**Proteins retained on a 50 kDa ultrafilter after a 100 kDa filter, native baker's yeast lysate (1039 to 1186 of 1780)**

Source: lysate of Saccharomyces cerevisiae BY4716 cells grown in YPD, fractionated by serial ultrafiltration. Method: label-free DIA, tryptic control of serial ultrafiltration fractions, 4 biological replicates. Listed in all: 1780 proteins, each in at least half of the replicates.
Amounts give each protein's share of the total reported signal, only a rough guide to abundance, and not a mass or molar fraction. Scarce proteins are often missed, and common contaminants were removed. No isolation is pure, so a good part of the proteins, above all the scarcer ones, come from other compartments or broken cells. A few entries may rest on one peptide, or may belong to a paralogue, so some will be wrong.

| gene name | accession | protein | abundance (ppm) | annotated in |
| --- | --- | --- | --- | --- |
| FAB1 | P34756 | 1-phosphatidylinositol 3-phosphate 5-kinase FAB1 | 40 | vacuole and endosome membrane |
| AVL9 | Q12500 | Late secretory pathway protein AVL9 | 39 | cytoplasm |
| PCM1 | P38628 | Phosphoacetylglucosamine mutase | 39 | cytoplasm and nucleus |
| YGR210C | P42942 | Uncharacterized GTP-binding protein YGR210C | 39 |  |
| CAM1 | P29547 | Elongation factor 1-gamma 1 | 39 | cytoplasm and nucleus |
| YFR018C | P43599 | Uncharacterized protein YFR018C | 39 |  |
| CDC14 | Q00684 | Tyrosine-protein phosphatase CDC14 | 39 | nucleus and nucleolus |
| SIP1 | P32578 | SNF1 protein kinase subunit beta-1 | 39 | cytoplasm and vacuole |
| GLR1 | P41921 | Glutathione reductase | 39 | cytoplasm and nucleus |
| PYC1 | P11154 | Pyruvate carboxylase 1 | 39 | cytoplasm |
| GCV2 | P49095 | Glycine dehydrogenase (decarboxylating), mitochondrial | 39 | mitochondrion |
| ENP2 | P48234 | Ribosome biogenesis protein ENP2 | 39 | nucleus and nucleolus |
| ASC1 | P38011 | Small ribosomal subunit protein RACK1 | 39 | cytoplasm |
| RGI1 | P40043 | Respiratory growth induced protein 1 | 39 | cell membrane |
| CEX1 | Q12453 | Cytoplasmic export protein 1 | 39 | cytoplasm |
| SPC24 | Q04477 | Kinetochore protein SPC24 | 39 | nucleus and chromosome |
| PDX1 | P16451 | Pyruvate dehydrogenase complex protein X component, mitochondrial | 39 | mitochondrion |
| PHO8 | P11491 | Repressible alkaline phosphatase | 38 | vacuole and cytoplasm |
| RSR1 | P13856 | Ras-related protein RSR1 | 38 | cell membrane |
| REF2 | P42073 | RNA end formation protein 2 | 38 | nucleus |
| YFH1 | Q07540 | Frataxin homolog, mitochondrial | 38 | mitochondrion |
| CWC25 | P53854 | Pre-mRNA-splicing factor CWC25 | 38 | nucleus |
| YTM1 | Q12024 | Ribosome biogenesis protein YTM1 | 38 | nucleus and nucleolus |
| TY1A-ML1 | Q04706 | Transposon Ty1-ML1 Gag polyprotein | 38 | cytoplasm |
| KCS1 | Q12494 | Inositol hexakisphosphate kinase 1 | 38 | cytoplasm |
| VPS1 | P21576 | Vacuolar protein sorting-associated protein 1 | 38 | cytoplasm and cytoskeleton |
| SRC1 | Q03707 | Inner nuclear membrane protein SRC1 | 38 | nucleus |
| NMD2 | P38798 | Nonsense-mediated mRNA decay protein 2 | 38 | cytoplasm |
| SCS7 | Q03529 | Ceramide very long chain fatty acid hydroxylase SCS7 | 38 | endoplasmic reticulum |
| SKO1 | Q02100 | CRE-binding bZIP protein SKO1 | 38 | nucleus |
| ECM25 | P32525 | Protein ECM25 | 38 | cytoplasm |
| ASP1 | P38986 | L-asparaginase 1 | 38 | cytoplasm |
| ARE2 | P53629 | Sterol O-acyltransferase 2 | 37 | endoplasmic reticulum |
| RTF1 | P53064 | RNA polymerase-associated protein RTF1 | 37 | nucleus and nucleoplasm |
| LSG1 | P53145 | Large subunit GTPase 1 | 37 | cytoplasm |
| SPB1 | P25582 | 27S pre-rRNA (guanosine(2922)-2'-O)-methyltransferase | 37 | nucleus and nucleolus |
| EDC3 | P39998 | Enhancer of mRNA-decapping protein 3 | 37 | cytoplasm and p-body |
| THP2 | O13539 | THO complex subunit THP2 | 37 | nucleus |
| TOP2 | P06786 | DNA topoisomerase 2 | 37 | nucleus |
| PUS1 | Q12211 | tRNA pseudouridine synthase 1 | 37 | nucleus |
| ATG21 | Q02887 | Autophagy-related protein 21 | 37 | cytoplasm and vacuole |
| PRY2 | P36110 | Protein PRY2 | 37 | secreted |
| YDR239C | Q03780 | Uncharacterized protein YDR239C | 37 | cytoplasm |
| CMK2 | P22517 | Calcium/calmodulin-dependent protein kinase II | 36 |  |
| BUD13 | P46947 | Pre-mRNA-splicing factor CWC26 | 36 | cytoplasm and nucleus |
| ROM2 | P51862 | RHO1 GDP-GTP exchange protein 2 | 36 |  |
| YER152C | P10356 | Uncharacterized protein YER152C | 36 |  |
| ECM1 | P39715 | Shuttling pre-60S factor ECM1 | 36 | nucleus and nucleolus |
| RVB1 | Q03940 | RuvB-like protein 1 | 36 | nucleus |
| UBP14 | P38237 | Ubiquitin carboxyl-terminal hydrolase 14 | 36 | cytoplasm and nucleus |
| RAX2 | Q12465 | Bud site selection protein RAX2 | 36 | cell membrane and bud neck |
| KRE9 | P39005 | Cell wall synthesis protein KRE9 | 36 | secreted and cell wall |
| RPN3 | P40016 | 26S proteasome regulatory subunit RPN3 | 36 |  |
| YBL036C | P38197 | Pyridoxal phosphate homeostasis protein | 36 | cytoplasm and nucleus |
| SGT1 | Q08446 | Protein SGT1 | 36 |  |
| SVL3 | Q03088 | Styryl dye vacuolar localization protein 3 | 36 | cytoplasm and bud |
| HEM4 | P06174 | Uroporphyrinogen-III synthase | 36 |  |
| PRE7 | P23724 | Proteasome subunit beta type-6 | 36 | cytoplasm and nucleus |
| DOG2 | P38773 | 2-deoxyglucose-6-phosphate phosphatase 2 | 36 |  |
| YIL002W-A | Q3E7Z5 | Uncharacterized protein YIL002W-A | 36 |  |
| YSP3 | P25036 | Subtilisin-like protease 3 | 36 |  |
| DBP6 | P53734 | ATP-dependent RNA helicase DBP6 | 35 | nucleus and nucleolus |
| NOP56 | Q12460 | Nucleolar protein 56 | 35 | nucleus and nucleolus |
| SUP45 | P12385 | Eukaryotic peptide chain release factor subunit 1 | 35 | cytoplasm |
| YRB2 | P40517 | Ran-specific GTPase-activating protein 2 | 35 | nucleus |
| SFH5 | P47008 | Phosphatidylinositol transfer protein SFH5 | 35 | cytoplasm and endoplasmic reticulum |
| CDC8 | P00572 | Thymidylate kinase | 35 |  |
| EGO2 | Q3E830 | Protein EGO2 | 35 |  |
| YPR1 | Q12458 | Aldehyde reductase YPR1 | 35 | cytoplasm |
| KIC1 | P38692 | Serine/threonine-protein kinase KIC1 | 35 |  |
| PWP1 | P21304 | Periodic tryptophan protein 1 | 35 |  |
| RCO1 | Q04779 | Transcriptional regulatory protein RCO1 | 35 | nucleus |
| BOI1 | P38041 | BEM1-interacting protein 1 | 35 | bud and bud neck |
| SKG3 | Q06315 | Protein SKG3 | 35 | cytoplasm and bud neck |
| GRX7 | P38068 | Monothiol glutaredoxin-7 | 34 |  |
| TOH1 | P46992 | Probable circularly permuted 1,3-beta-glucanase YJL171C | 34 | cell membrane |
| MET17 | P06106 | Homocysteine/cysteine synthase | 34 | cytoplasm |
| MED11 | Q99278 | Mediator of RNA polymerase II transcription subunit 11 | 34 | nucleus |
| WTM2 | Q12206 | Transcriptional modulator WTM2 | 34 |  |
| FUN30 | P31380 | ATP-dependent helicase FUN30 | 34 | nucleus and chromosome |
| HMG2 | P12684 | 3-hydroxy-3-methylglutaryl-coenzyme A reductase 2 | 34 | endoplasmic reticulum and nucleus |
| MSO1 | P53604 | Protein MSO1 | 34 |  |
| PNO1 | Q99216 | Pre-rRNA-processing protein PNO1 | 34 | cytoplasm and nucleus |
| RPT4 | P53549 | 26S proteasome subunit RPT4 | 34 |  |
| RPS25A | Q3E792 | Small ribosomal subunit protein eS25A | 34 | cytoplasm |
| ARP4 | P80428 | Actin-related protein 4 | 34 | nucleus |
| TMA20 | P89886 | Translation machinery-associated protein 20 | 34 | cytoplasm |
| ENP1 | P38333 | Essential nuclear protein 1 | 34 | cytoplasm and nucleus |
| RAS1 | P01119 | Ras-like protein 1 | 34 | cell membrane |
| RPL18A/RPL18B | P0CX49 | Large ribosomal subunit protein eL18A | 34 | cytoplasm |
| FKH2 | P41813 | Fork head protein homolog 2 | 34 | nucleus and cytoplasm |
| RVB2 | Q12464 | RuvB-like protein 2 | 33 | nucleus and nucleoplasm |
| RPS4A/RPS4B | P0CX35 | Small ribosomal subunit protein eS4A | 33 | cytoplasm |
| SSF1/SSF2 | P38789 | Ribosome biogenesis protein SSF1 | 33 | nucleus and nucleolus |
| YML131W | Q03102 | Uncharacterized membrane protein YML131W | 33 | membrane |
| IMD3 | P50095 | Inosine-5'-monophosphate dehydrogenase 3 | 33 | cytoplasm |
| LSM7 | P53905 | LSM complex subunit LSM7 | 33 | nucleus and nucleolus |
| SMD3 | P43321 | Small nuclear ribonucleoprotein Sm D3 | 33 | cytoplasm and cytosol |
| CCT7 | P42943 | T-complex protein 1 subunit eta | 33 | cytoplasm |
| OM45 | P16547 | Mitochondrial outer membrane protein OM45 | 33 | mitochondrion |
| ADE8 | P04161 | Phosphoribosylglycinamide formyltransferase | 33 |  |
| SRB7 | P47822 | Mediator of RNA polymerase II transcription subunit 21 | 33 | nucleus |
| KEL3 | Q08979 | Kelch repeat-containing protein 3 | 33 |  |
| TCP1 | P12612 | T-complex protein 1 subunit alpha | 33 | cytoplasm |
| TUB1 | P09733 | Tubulin alpha-1 chain | 33 | cytoplasm and cytoskeleton |
| PET191 | Q02772 | Mitochondrial protein PET191 | 33 | mitochondrion |
| COX6 | P00427 | Cytochrome c oxidase subunit 6, mitochondrial | 33 | mitochondrion |
| MAP2 | P38174 | Methionine aminopeptidase 2 | 33 | cytoplasm |
| GDI1 | P39958 | Rab GDP-dissociation inhibitor | 33 | cytoplasm |
| HOT1 | Q03213 | High-osmolarity-induced transcription protein 1 | 33 | nucleus |
| RPA43 | P46669 | DNA-directed RNA polymerase I subunit RPA43 | 33 | nucleus and nucleolus |
| UTP11 | P34247 | U3 small nucleolar RNA-associated protein 11 | 33 | nucleus and nucleolus |
| ATG42 | P38109 | Vacuolar serine-type carboxypeptidase ATG42 | 33 | vacuole |
| RTG3 | P38165 | Retrograde regulation protein 3 | 33 | nucleus |
| ADD37 | Q03233 | Alpha1-proteinase inhibitor-degradation deficient protein 37 | 33 | cytoplasm |
| IES5 | P40060 | Ino eighty subunit 5 | 33 | nucleus |
| CWC15 | Q03772 | Pre-mRNA-splicing factor CWC15 | 32 | nucleus |
| MIC19 | P43594 | MICOS complex subunit MIC19 | 32 | mitochondrion |
| HEK2 | P38199 | Heterogeneous nuclear rnp K-like protein 2 | 32 | cytoplasm and p-body |
| BOI2 | P39969 | BEM1-interacting protein 2 | 32 | bud and bud neck |
| SME1 | Q12330 | Small nuclear ribonucleoprotein E | 32 | cytoplasm and nucleus |
| KSP1 | P38691 | Serine/threonine-protein kinase KSP1 | 32 | nucleus |
| ERG8 | P24521 | Phosphomevalonate kinase | 32 | cytoplasm |
| PRE9 | P23638 | Proteasome subunit alpha type-3 | 32 | cytoplasm and nucleus |
| GLN1 | P32288 | Glutamine synthetase | 32 | cytoplasm |
| URA4 | P20051 | Dihydroorotase | 32 |  |
| GET3 | Q12154 | ATPase GET3 | 32 | cytoplasm and endoplasmic reticulum |
| CTI6 | Q08923 | Histone deacetylase complex subunit CTI6 | 32 | nucleus |
| HTS1 | P07263 | Histidine--tRNA ligase, mitochondrial | 32 | cytoplasm and mitochondrion |
| DPH2 | P32461 | 2-(3-amino-3-carboxypropyl)histidine synthase subunit 2 | 31 | cytoplasm |
| SFB3 | P38810 | SED5-binding protein 3 | 31 | cytoplasm and Golgi |
| RIB4 | P50861 | 6,7-dimethyl-8-ribityllumazine synthase | 31 | mitochondrion |
| IES4 | Q08561 | Ino eighty subunit 4 | 31 | nucleus |
| INH1 | P01097 | F(1)-ATPase inhibitor IF(1), mitochondrial | 31 | mitochondrion |
| PPH22 | P23595 | Serine/threonine-protein phosphatase PP2A-2 catalytic subunit | 31 |  |
| PRE10 | P21242 | Probable proteasome subunit alpha type-7 | 31 | cytoplasm and nucleus |
| MDH3 | P32419 | Malate dehydrogenase, peroxisomal | 31 | peroxisome |
| BFR2 | Q06631 | Protein BFR2 | 31 | nucleus and nucleolus |
| SUS1 | Q6WNK7 | SAGA complex subunit SUS1 | 31 | nucleus and nucleoplasm |
| FYV6 | P53913 | Protein FYV6 | 31 | nucleus and chromosome |
| PAL1 | Q05518 | Protein PAL1 | 31 | cell membrane |
| SEC13 | Q04491 | Protein transport protein SEC13 | 31 | cytoplasmic vesicle and copii-coated vesicle membrane |
| VPS21 | P36017 | Vacuolar protein sorting-associated protein 21 | 31 | endosome membrane and mitochondrion |
| NHP10 | Q03435 | Non-histone protein 10 | 31 | nucleus |
| ALR1 | Q08269 | Magnesium transporter ALR1 | 31 | cell membrane |
| TIM23 | P32897 | Mitochondrial import inner membrane translocase subunit TIM23 | 31 | mitochondrion |
| ISA2 | Q12425 | Iron-sulfur assembly protein 2 | 31 | mitochondrion |
| HTZ1 | Q12692 | Histone H2A.Z | 31 | nucleus and chromosome |